**Manf, Mesencephalic astrocyte-derived neurotrophic factor homolog, Drosophila melanogaster**

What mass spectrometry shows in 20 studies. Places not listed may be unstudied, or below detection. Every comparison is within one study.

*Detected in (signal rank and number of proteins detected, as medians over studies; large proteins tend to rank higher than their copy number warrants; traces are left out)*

* prepupa: #390 of 6900 (1 study)
* S2 cells (Drosophila melanogaster with Cricket paralysis virus): #190 of 750 (2 studies, 98 to 280)
* S2 cells: #300 of 1400 (1 study)
* testis: #700 of 5700 (1 study)
* midgut: #540 of 2400 (1 study)
* larva: #820 of 5100 (2 studies, 320 to 1300)
* embryo: #570 of 1600 (1 study)
* whole body: #1100 of 3100 (3 studies, 1100 to 1200)
* male accessory gland: #930 of 1500 (1 study)
* head: #1800 of 4600 (4 studies, 380 to 2300)
* flight muscle: #1300 of 2200 (1 study)
* S2R+ cells: #2200 of 4200 (1 study)

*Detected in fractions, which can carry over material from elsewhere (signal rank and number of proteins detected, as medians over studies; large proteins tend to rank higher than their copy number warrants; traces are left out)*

* L2-4 cells, chromatin: #26 of 3400 (1 study)
* L2-4 cells, soluble nuclear extract: #29 of 3800 (1 study)
* L2-4 cells, final pellet: #190 of 3300 (1 study)
* L2-4 cells, membranes: #240 of 3900 (1 study)
* L2-4 cells, cytoplasm: #270 of 3300 (1 study)
* S2 cells, lipid droplets: #380 of 4100 (1 study)

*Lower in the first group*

* P. entomophila infection (6 h) vs uninfected, in dissected guts of adult male Drosophila melanogaster: 1.6× (n=5)
* P. entomophila infection (16 h) vs uninfected, in dissected guts of adult male Drosophila melanogaster: 1.8× (n=5)
* P. entomophila infection (16 h) vs uninfected, in dissected guts of adult female Drosophila melanogaster: 3× (n=5)

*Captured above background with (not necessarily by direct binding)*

* Golgi Mgat2-TurboID vs cytosolic V5-TurboID labeling, in NeutrAvidin pull-downs of biotinylated proteins from fat body of Drosophila melanogaster larvae 6 h after wing imaginal disc ablation: quantified only in Golgi Mgat2-TurboID (n=3)
* ER BirA*G3-ER vs cytosolic V5-TurboID labeling, in NeutrAvidin pull-downs of biotinylated proteins from fat body of Drosophila melanogaster larvae 6 h after wing imaginal disc ablation: quantified only in ER BirA*G3 (n=3)
* Golgi Mgat2-TurboID vs lacZ without TurboID, in NeutrAvidin pull-downs of biotinylated proteins from fat body of Drosophila melanogaster larvae 6 h after wing imaginal disc ablation: quantified only in Golgi Mgat2-TurboID (n=3)
* Golgi Mgat2-TurboID vs cytosolic V5-TurboID labeling, in NeutrAvidin pull-downs of biotinylated proteins from fat body of Drosophila melanogaster larvae 0 h after wing imaginal disc ablation: quantified only in Golgi Mgat2-TurboID (n=3); this study has 4 more such comparisons